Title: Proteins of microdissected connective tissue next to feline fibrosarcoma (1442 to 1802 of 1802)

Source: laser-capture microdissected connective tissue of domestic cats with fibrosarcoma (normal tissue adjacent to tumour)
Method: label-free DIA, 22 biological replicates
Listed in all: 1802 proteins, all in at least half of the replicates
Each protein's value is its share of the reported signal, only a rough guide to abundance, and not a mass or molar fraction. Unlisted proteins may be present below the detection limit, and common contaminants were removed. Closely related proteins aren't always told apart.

TCP1, T-complex protein 1 subunit alpha	75 ppm
GMPPA, GDP-mannose pyrophosphorylase A	75 ppm
SPARC	75 ppm
KRT19, IF rod domain-containing protein	74 ppm
SFPQ, Splicing factor proline and glutamine rich	74 ppm
RAB5B, RAB5B, member RAS onco family	74 ppm
CASK, Calcium/calmodulin dependent serine protein kinase	74 ppm
MAP1B, Microtubule associated protein 1B	74 ppm
A0A5F5Y3Y7, SH3 domain-containing protein	74 ppm
THRAP3, Thyroid hormone receptor associated protein 3	74 ppm
NAMPT, Nicotinamide phosphoribosyltransferase	74 ppm
PHGDH, D-3-phosphoglycerate dehydrogenase	74 ppm
VCAN, Versican	74 ppm
CELF2, CUGBP Elav-like family member 2	74 ppm
GSTK1, Glutathione S-transferase kappa 1	73 ppm
DNAJB11, DnaJ heat shock protein family (Hsp40) member B11	73 ppm
CSE1L, Exportin-2	73 ppm
TARDBP, TAR DNA-binding protein 43	73 ppm
PDAP1, PDGFA associated protein 1	73 ppm
DCLK1, Doublecortin like kinase 1	73 ppm
PLD3, Phospholipase D family member 3	73 ppm
UAP1, UDP-N-acetylglucosamine pyrophosphorylase 1	73 ppm
SERPINB8, Serpin family B member 8	73 ppm
RBM3, RRM domain-containing protein	73 ppm
SET, SET nuclear proto-oncogene	72 ppm
LOC101088734, Ig-like domain-containing protein	72 ppm
GBE1, 1,4-alpha-glucan-branching enzyme	72 ppm
AGK, Acylglycerol kinase, mitochondrial	72 ppm
CZIB, CXXC motif containing zinc binding protein	72 ppm
NARS1, asparagine--tRNA ligase	72 ppm
LYVE1, Lymphatic vessel endothelial hyaluronan receptor 1	72 ppm
RAB2B, RAB2B, member RAS onco family	71 ppm
PPID, Cyclophilin D	71 ppm
HSD17B12, Hydroxysteroid 17-beta dehydrogenase 12	71 ppm
TBXAS1, Thromboxane A synthase 1	71 ppm
DYNLRB1, Dynein light chain roadblock	71 ppm
S100A13, S100 calcium binding protein A13	71 ppm
LYPLA2, palmitoyl-protein hydrolase	71 ppm
CD5L, CD5 molecule like	71 ppm
NANS, N-acetylneuraminate synthase	70 ppm
IARS1, isoleucine--tRNA ligase	70 ppm
DHX9, RNA helicase	70 ppm
NENF, Neudesin neurotrophic factor	70 ppm
MBP, Myelin basic protein	70 ppm
IL1RAP, Interleukin 1 receptor accessory protein	70 ppm
OLA1, Obg-like ATPase 1	70 ppm
PLOD1, procollagen-lysine 5-dioxygenase	70 ppm
ILVBL, 2-hydroxyacyl-CoA lyase 2	70 ppm
FAM120A, Family with sequence similarity 120A	70 ppm
ALOX5, Arachidonate 5-lipoxygenase	69 ppm
PKN1, protein kinase C	69 ppm
NONO, Non-POU domain containing octamer binding	69 ppm
PREP, Prolyl endopeptidase	69 ppm
MAP1LC3A, Microtubule associated protein 1 light chain 3 alpha	69 ppm
MYH4, Myosin heavy chain 4	69 ppm
HK2, hexokinase	68 ppm
AASS, Aminoadipate-semialdehyde synthase	68 ppm
DAG1, Dystroglycan 1	68 ppm
TBC1D2B, TBC1 domain family member 2B	68 ppm
CLTCL1, Clathrin heavy chain	68 ppm
LIPA, Lipase A, lysosomal acid type	68 ppm
RTRAF, RNA transcription, translation and transport factor protein	68 ppm
CTNNA1, Catenin alpha 1	67 ppm
AHCYL1, Adenosylhomocysteinase like 1	67 ppm
SRM, Spermidine synthase	67 ppm
EFTUD2, 116 kDa U5 small nuclear ribonucleoprotein component	67 ppm
TXNL1, Thioredoxin like 1	67 ppm
CDK9, Cyclin dependent kinase 9	67 ppm
FUBP1, Far upstream element binding protein 1	66 ppm
DPYD, Dihydropyrimidine dehydrogenase	66 ppm
FLNC, Filamin C	66 ppm
EPHX2, Epoxide hydrolase 2	66 ppm
SELENOM, Selenoprotein M	66 ppm
ANP32B, Acidic leucine-rich nuclear phosphoprotein 32 family member	66 ppm
INPP4A, phosphatidylinositol-3,4-bisphosphate 4-phosphatase	66 ppm
ATP5F1C, ATP synthase subunit gamma	66 ppm
SIRT2, Sirtuin 2	66 ppm
LONP1, Lon protease homolog, mitochondrial	66 ppm
SNX1, Sorting nexin-1	66 ppm
PDCD5, Programmed cell death 5	66 ppm
SWAP70, Switching B cell complex subunit SWAP70	65 ppm
PSMD14, Proteasome 26S subunit, non-ATPase 14	65 ppm
PSMD2, 26S proteasome non-ATPase regulatory subunit 2	65 ppm
SH3GLB1, Endophilin-B1	65 ppm
KARS1, Lysine--tRNA ligase	65 ppm
HSPA4, Heat shock 70 kDa protein 4	64 ppm
USO1, General vesicular transport factor p115	64 ppm
IDH3A, Isocitrate dehydrogenase	64 ppm
PSMD1, 26S proteasome non-ATPase regulatory subunit 1	64 ppm
NCAPH, Condensin complex subunit 2	64 ppm
UPF1, UPF1 RNA helicase and ATPase	64 ppm
API5, Apoptosis inhibitor 5	63 ppm
TMED5, Transmembrane p24 trafficking protein 5	63 ppm
GSPT1, G1 to S phase transition 1	62 ppm
PSPC1, Paraspeckle component 1	62 ppm
RARS1, Arginine--tRNA ligase, cytoplasmic	62 ppm
CMPK1, UMP-CMP kinase	62 ppm
PRMT1, Protein arginine methyltransferase 1	62 ppm
CORO7, Coronin	62 ppm
MYOM2, Myomesin 2	62 ppm
A0A5F5Y2G3, Ribosomal protein L5 eukaryotic C-terminal domain-containing protein	61 ppm
AK4, Adenylate kinase 4, mitochondrial	61 ppm
VBP1, Prefoldin subunit 3	61 ppm
LAMA2, Laminin subunit alpha 2	61 ppm
PPP2R5E, Serine/threonine-protein phosphatase 2A 56 kDa regulatory subunit	61 ppm
ERAP1, Aminopeptidase	61 ppm
A0A2I2U6W9, MHC class I-like antigen recognition-like domain-containing protein	61 ppm
ACSF2, Acyl-CoA synthetase family member 2	60 ppm
PSME2, Proteasome activator subunit 2	60 ppm
TMPO, Thymopoietin	60 ppm
XPO1, Exportin 1	59 ppm
HNRNPL, Heteroous nuclear ribonucleoprotein L	59 ppm
CHMP4B, Charged multivesicular body protein 4B	59 ppm
GCLC, Glutamate--cysteine ligase	59 ppm
A0A2I2U679, Galectin-3-binding protein	58 ppm
HECTD1, E3 ubiquitin-protein ligase	58 ppm
SELENOH, Selenoprotein H	58 ppm
GLB1, Beta-galactosidase	58 ppm
IPO5, Importin 5	58 ppm
NDUFV2, NADH dehydrogenase [ubiquinone] flavoprotein 2, mitochondrial	57 ppm
UACA, Uveal autoantigen with coiled-coil domains and ankyrin repeats	57 ppm
SF3A1, Splicing factor 3a subunit 1	57 ppm
EPRS1, Glutamyl-prolyl-tRNA synthetase 1	57 ppm
SNX18, Sorting nexin	57 ppm
RO60, Ro60, Y RNA binding protein	57 ppm
PALLD, Palladin, cytoskeletal associated protein	56 ppm
MTDH, Metadherin	56 ppm
CRTAP, Cartilage associated protein	56 ppm
EIF5B, Eukaryotic translation initiation factor 5B	56 ppm
MTFR1L, Mitochondrial fission regulator	56 ppm
KIF5B, Kinesin-like protein	56 ppm
GPNMB, Glycoprotein nmb	56 ppm
SDHA, Succinate dehydrogenase [ubiquinone] flavoprotein subunit, mitochondrial	56 ppm
SNRPD1, Small nuclear ribonucleoprotein Sm D1	56 ppm
WASF2, Wiskott-Aldrich syndrome protein family member	56 ppm
CNPY2, Canopy FGF signaling regulator 2	56 ppm
IMMT, MICOS complex subunit MIC60	56 ppm
CPZ, Carboxypeptidase Z	56 ppm
CYB5R1, NADH-cytochrome b5 reductase	56 ppm
DYNC1LI2, Dynein light intermediate chain	56 ppm
CISD2, CDGSH iron-sulfur domain-containing protein 2	55 ppm
STK10, non-specific serine/threonine protein kinase	55 ppm
HMOX1, heme oxygenase (biliverdin-producing)	55 ppm
NOP56, NOP56 ribonucleoprotein	55 ppm
GPS1, G protein pathway suppressor 1	55 ppm
KHDRBS1, KH RNA binding domain containing, signal transduction associated 1	54 ppm
MIA3, MIA SH3 domain ER export factor 3	54 ppm
PFAS, phosphoribosylformylglycinamidine synthase	54 ppm
MICAL1, F-actin monooxygenase	54 ppm
POR, NADPH--cytochrome P450 reductase	54 ppm
HNRNPUL1, Heteroous nuclear ribonucleoprotein U like 1	54 ppm
SHMT2, Serine hydroxymethyltransferase	54 ppm
NRBP1, Nuclear receptor binding protein 1	54 ppm
P4HA1, procollagen-proline 4-dioxygenase	54 ppm
RUFY1, RUN and FYVE domain containing 1	54 ppm
TOP2B, DNA topoisomerase 2	53 ppm
GAPVD1, GTPase activating protein and VPS9 domains 1	53 ppm
DMD, Dystrophin	53 ppm
APEX1, DNA-(apurinic or apyrimidinic site) endonuclease	53 ppm
SNRNP70, U1 small nuclear ribonucleoprotein 70 kDa	53 ppm
PCCB, Propionyl-CoA carboxylase subunit beta	53 ppm
PSMD7, Proteasome 26S subunit, non-ATPase 7	53 ppm
SF3B2, Splicing factor 3b subunit 2	53 ppm
PAK2, non-specific serine/threonine protein kinase	53 ppm
ATP5IF1, ATP synthase F1 subunit epsilon	53 ppm
RBBP4, RB binding protein 4, chromatin remodeling factor	53 ppm
ERO1A, Endoplasmic reticulum oxidoreductase 1 alpha	52 ppm
VPS4B, vesicle-fusing ATPase	52 ppm
ATP2A2, Sarcoplasmic/endoplasmic reticulum calcium ATPase 2	52 ppm
PSMD4, 26S proteasome non-ATPase regulatory subunit 4	52 ppm
DNAJC10, DnaJ homolog subfamily C member 10	52 ppm
ECHDC1, Ethylmalonyl-CoA decarboxylase 1	52 ppm
HSPBP1, HSPA (Hsp70) binding protein 1	52 ppm
PPFIBP1, PPFIA binding protein 1	52 ppm
PAFAH1B3, Platelet activating factor acetylhydrolase 1b catalytic subunit 3	52 ppm
VPS35L, VPS35 endosomal protein-sorting factor-like	52 ppm
RBM4, RNA binding motif protein 4	51 ppm
GP1BA, Glycoprotein Ib platelet subunit alpha	51 ppm
NDUFA9, NADH:ubiquinone oxidoreductase subunit A9	51 ppm
RDX, Radixin	51 ppm
A0A5F5Y3Q1, FCP1 homology domain-containing protein	51 ppm
ATP2B4, Calcium-transporting ATPase	50 ppm
SRPRB, Signal recognition particle receptor subunit beta	50 ppm
TM9SF2, Transmembrane 9 superfamily member	50 ppm
SUCLA2, Succinate--CoA ligase	50 ppm
LOC111558969, DLA class II histocompatibility antigen, DR-1 beta chain-like	50 ppm
KPNA3, Importin subunit alpha	50 ppm
PPP1R12A, Protein phosphatase 1 regulatory subunit	50 ppm
CSTF3, Cleavage stimulation factor subunit 3	50 ppm
PSMD13, 26S proteasome non-ATPase regulatory subunit 13	49 ppm
PML, PML nuclear body scaffold	49 ppm
FUCA1, Hydroxymethylglutaryl-CoA lyase, mitochondrial	49 ppm
LTF, Lactotransferrin	49 ppm
MYBBP1A, MYB binding protein 1a	49 ppm
SRSF9, Serine and arginine rich splicing factor 9	49 ppm
LOC768284, Hypoxanthine phosphoribosyltransferase	49 ppm
MAT2B, Methionine adenosyltransferase 2 subunit beta	48 ppm
FARSB, Phenylalanine--tRNA ligase beta subunit	48 ppm
AP3S1, Adaptor related protein complex 3 subunit sigma 1	48 ppm
RALY, RALY heteroous nuclear ribonucleoprotein	48 ppm
DRG1, Developmentally regulated GTP binding protein 1	47 ppm
PDXDC1, Pyridoxal dependent decarboxylase domain containing 1	47 ppm
PRPSAP1, Phosphoribosyl pyrophosphate synthetase associated protein 1	47 ppm
SNTB1, Syntrophin beta 1	47 ppm
HSPH1, Heat shock protein 105 kDa	46 ppm
A0A2I2V1S3, Albumin domain-containing protein	46 ppm
IMPDH2, Inosine-5'-monophosphate dehydrogenase	46 ppm
RETREG3, Reticulophagy regulator family member 3	46 ppm
BAG6, Large proline-rich protein BAG6	46 ppm
ECI2, Enoyl-CoA delta isomerase 2	45 ppm
RBM39, RNA binding motif protein 39	45 ppm
PRKCSH, Glucosidase 2 subunit beta	45 ppm
DDB1, DNA damage-binding protein 1	45 ppm
HIP1, Huntingtin interacting protein 1	45 ppm
EPN2, Epsin 2	45 ppm
SEC24A, SEC24 homolog A, COPII coat complex component	45 ppm
MX1, MX dynamin like GTPase 1	45 ppm
EIF3E, Eukaryotic translation initiation factor 3 subunit E	45 ppm
CAD, Carbamoyl-phosphate synthetase 2, aspartate transcarbamylase, and dihydroorotase	45 ppm
PLOD3, procollagen-lysine 5-dioxygenase	45 ppm
CYTH4, Cytohesin 4	45 ppm
STIM1, Stromal interaction molecule 1	44 ppm
MAPK14, Mitogen-activated protein kinase 14	44 ppm
EIF4A3, RNA helicase	43 ppm
HUWE1, HECT-type E3 ubiquitin transferase	43 ppm
ELMO1, Engulfment and cell motility 1	43 ppm
AIMP1, Aminoacyl tRNA synthetase complex interacting multifunctional protein 1	43 ppm
NFKB1, Nuclear factor NF-kappa-B p105 subunit	43 ppm
DENND4C, DENN domain containing 4C	43 ppm
OSGEP, tRNA N6-adenosine threonylcarbamoyltransferase	43 ppm
ARHGAP17, Rho GTPase activating protein 17	43 ppm
NDUFA2, NADH dehydrogenase [ubiquinone] 1 alpha subcomplex subunit 2	43 ppm
LOC101090169, Death associated protein	42 ppm
NUDC, Nuclear migration protein nudC	42 ppm
CHP1, Calcineurin like EF-hand protein 1	41 ppm
RIGI, RNA helicase	41 ppm
CLASP1, Cytoplasmic linker associated protein 1	41 ppm
ZW10, Zw10 kinetochore protein	41 ppm
SRSF4, Serine and arginine rich splicing factor 4	41 ppm
USP9X, ubiquitinyl hydrolase 1	41 ppm
A0A5F5Y040, inositol-phosphate phosphatase	41 ppm
PTPRC, protein-tyrosine-phosphatase	40 ppm
HTRA1, HtrA serine peptidase 1	40 ppm
PRKAR1A, Protein kinase cAMP-dependent type I regulatory subunit alpha	40 ppm
LOXL1, Lysyl oxidase homolog	40 ppm
CAMK2D, calcium/calmodulin-dependent protein kinase	39 ppm
BMP2K, BMP2 inducible kinase	39 ppm
CASP3, Caspase 3	39 ppm
SERPINB9, Serpin family B member 9	39 ppm
KRTDAP, Keratinocyte differentiation associated protein	39 ppm
RPA1, Replication protein A subunit	39 ppm
SLC25A1, Solute carrier family 25 member 1	38 ppm
TRAP1, TNF receptor associated protein 1	38 ppm
TWF2, Twinfilin actin binding protein 2	37 ppm
NNT, proton-translocating NAD(P)(+) transhydrogenase	37 ppm
SPCS2, Signal peptidase complex subunit 2	37 ppm
SH3KBP1, SH3 domain containing kinase binding protein 1	37 ppm
ALDH18A1, Delta-1-pyrroline-5-carboxylate synthase	37 ppm
RTCA, RNA 3'-terminal-phosphate cyclase (ATP)	37 ppm
NCLN, Nicalin	36 ppm
RELCH, RAB11 binding and LisH domain, coiled-coil and HEAT repeat containing	36 ppm
UROD, Uroporphyrinogen decarboxylase	36 ppm
BOLA2B, BolA family member 2	36 ppm
EIF2S1, Eukaryotic translation initiation factor 2 subunit 1	36 ppm
N6AMT1, N-6 adenine-specific DNA methyltransferase 1	35 ppm
PSAT1, Phosphoserine aminotransferase	35 ppm
UBR4, Ubiquitin protein ligase E3 component n-recognin 4	35 ppm
NDUFB11, NADH dehydrogenase [ubiquinone] 1 beta subcomplex subunit 11, mitochondrial	35 ppm
ECPAS, Ecm29 proteasome adaptor and scaffold	35 ppm
GORASP2, Golgi reassembly stacking protein 2	35 ppm
STMN1, Stathmin	35 ppm
GYS1, Glycogen [starch] synthase	35 ppm
NOP58, NOP58 ribonucleoprotein	34 ppm
AP3D1, Adaptor related protein complex 3 subunit delta 1	34 ppm
JPT2, Jupiter microtubule associated homolog 2	34 ppm
PI4KA, 1-phosphatidylinositol 4-kinase	34 ppm
YARS1, Tyrosine--tRNA ligase	34 ppm
INPP1, Inositol polyphosphate-1-phosphatase	33 ppm
YBX1, Y-box binding protein 1	33 ppm
OAS2, 2'-5' oligoadenylate synthase	33 ppm
NDUFA5, NADH dehydrogenase [ubiquinone] 1 alpha subcomplex subunit 5	33 ppm
NXN, Nucleoredoxin	33 ppm
ACIN1, Apoptotic chromatin condensation inducer 1	33 ppm
NDUFS7, NADH dehydrogenase [ubiquinone] iron-sulfur protein 7, mitochondrial	33 ppm
UBAP2L, Ubiquitin associated protein 2 like	32 ppm
LNPK, Endoplasmic reticulum junction formation protein lunapark	32 ppm
MPO, Myeloperoxidase	32 ppm
LOC109503558, Cytochrome c domain-containing protein	32 ppm
FABP3, Fatty acid binding protein 3	32 ppm
MTOR, Serine/threonine-protein kinase mTOR	31 ppm
RP2, Protein XRP2	31 ppm
MAN2A1, Alpha-mannosidase	31 ppm
CDK6, Cyclin dependent kinase 6	31 ppm
CTSC, Dipeptidyl peptidase 1	31 ppm
GLTP, Glycolipid transfer protein	31 ppm
ARHGAP9, Rho GTPase activating protein 9	31 ppm
TWF1, Twinfilin actin binding protein 1	30 ppm
SNX12, Sorting nexin 12	30 ppm
RFTN1, Raftlin, lipid raft linker 1	30 ppm
SRSF11, Serine and arginine rich splicing factor 11	30 ppm
CASP10, Caspase 10	30 ppm
QKI, KH domain-containing RNA-binding protein QKI	30 ppm
PAPSS1, 3'-phosphoadenosine 5'-phosphosulfate synthase 1	29 ppm
FLAI-K, Ig-like domain-containing protein	29 ppm
PRRC1, Proline rich coiled-coil 1	29 ppm
COMMD4, COMM domain containing 4	29 ppm
LRPPRC, Leucine rich pentatricopeptide repeat containing	29 ppm
CUL2, Cullin 2	28 ppm
PUF60, Poly(U)-binding-splicing factor PUF60	28 ppm
SPNS1, Sphingolipid transporter 1 (putative)	28 ppm
GFPT1, glutamine--fructose-6-phosphate transaminase (isomerizing)	28 ppm
EEA1, Early endosome antigen 1	28 ppm
COPS4, COP9 signalosome complex subunit 4	28 ppm
HSDL2, Hydroxysteroid dehydrogenase like 2	28 ppm
CFL2, Cofilin 2	27 ppm
MYO1F, Myosin IF	27 ppm
ENOPH1, Enolase-phosphatase E1	25 ppm
TK2, Thymidine kinase 2	25 ppm
NDE1, NudE neurodevelopment protein 1	25 ppm
SRP68, Signal recognition particle subunit SRP68	24 ppm
SMARCA4, SWI/SNF related, matrix associated, actin dependent regulator of chromatin, subfamily a, member 4	24 ppm
THBS2, Thrombospondin 2	24 ppm
GBP1, Guanylate binding protein 1	24 ppm
FSTL1, Follistatin like 1	23 ppm
DDRGK1, DDRGK domain-containing protein 1	23 ppm
SLC2A1, Solute carrier family 2, facilitated glucose transporter member 1	23 ppm
GPX8, Glutathione peroxidase	23 ppm
IPO9, Importin 9	23 ppm
TUBG1, Tubulin gamma chain	22 ppm
MON2, Protein MON2 homolog	22 ppm
VASN, Vasorin	22 ppm
CC2D1A, Coiled-coil and C2 domain containing 1A	22 ppm
LIG3, DNA ligase	22 ppm
LARS1, leucine--tRNA ligase	21 ppm
TRIM72, Tripartite motif containing 72	21 ppm
RSL1D1, Ribosomal L1 domain containing 1	20 ppm
ALYREF, Aly/REF export factor	20 ppm
OSBPL8, Oxysterol-binding protein	20 ppm
EIF4G2, Eukaryotic translation initiation factor 4 gamma 2	20 ppm
SCAF8, SR-related CTD associated factor 8	19 ppm
AGO1, Argonaute RISC component 1	19 ppm
TGM2, Transglutaminase 2	19 ppm
SCRN3, Secernin 3	19 ppm
RANBP2, RAN binding protein 2	19 ppm
PSME3, Proteasome activator subunit 3	18 ppm
DCAF7, DDB1 and CUL4 associated factor 7	18 ppm
CTNNBL1, Catenin beta like 1	18 ppm
AGL, Glycogen debranching enzyme	17 ppm
PLXNB2, Plexin B2	17 ppm
GMPS, GMP synthase (glutamine-hydrolyzing)	17 ppm
LARP1, La ribonucleoprotein 1, translational regulator	17 ppm
PXDN, Peroxidasin	17 ppm
NUP54, Nucleoporin 54	16 ppm
TFRC, Transferrin receptor protein 1	16 ppm
PGP, Phosphoglycolate phosphatase	15 ppm
CASP4, Caspase-1/caspase-4 hybrid	15 ppm
CB4H12orf57, Protein C10	14 ppm
CCAR1, Cell division cycle and apoptosis regulator 1	14 ppm
PCNA, Proliferating cell nuclear antigen	13 ppm
NDUFB4, NADH dehydrogenase [ubiquinone] 1 beta subcomplex subunit 4	13 ppm
PRPF8, Pre-mRNA processing factor 8	12 ppm